== PGBD2, PiggyBac transposable element-derived protein 2 in Homo sapiens ==

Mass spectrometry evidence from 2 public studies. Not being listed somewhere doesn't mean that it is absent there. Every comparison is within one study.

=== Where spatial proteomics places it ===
nucleus [NCI-H1975 cells]

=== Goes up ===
day 6 vs day 0 of neuronal differentiation [H9 human embryonic stem cells differentiating into induced neurons by NGN2 induction]: 1.6× (n=2)
day 8 vs day 0 of neuronal differentiation [H9 human embryonic stem cells differentiating into induced neurons by NGN2 induction]: 2× (n=2)
day 10 vs day 0 of neuronal differentiation [H9 human embryonic stem cells differentiating into induced neurons by NGN2 induction]: 1.9× (n=2)
day 12 vs day 0 of neuronal differentiation [H9 human embryonic stem cells differentiating into induced neurons by NGN2 induction]: 1.7× (n=2)